# TCTP (Translationally-controlled tumor protein homolog), Plasmodium falciparum

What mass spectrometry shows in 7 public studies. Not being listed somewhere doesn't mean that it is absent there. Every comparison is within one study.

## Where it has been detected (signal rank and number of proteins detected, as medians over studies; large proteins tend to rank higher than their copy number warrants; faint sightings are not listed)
asexual blood stage (Plasmodium falciparum with Homo sapiens) [rank 260 of 5900 (1 study)]
stage V gametocytes [rank 180 of 2300 (1 study)]
ookinetes [rank 280 of 1400 (1 study)]
gametocytes [rank 650 of 3300 (2 studies, 310 to 980)]
cultured cells [rank 780 of 3800 (2 studies, 510 to 1100)]

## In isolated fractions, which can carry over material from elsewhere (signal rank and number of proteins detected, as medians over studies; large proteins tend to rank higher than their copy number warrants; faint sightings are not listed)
gametocytes, 45-60% sucrose fraction [rank 380 of 1700 (1 study)]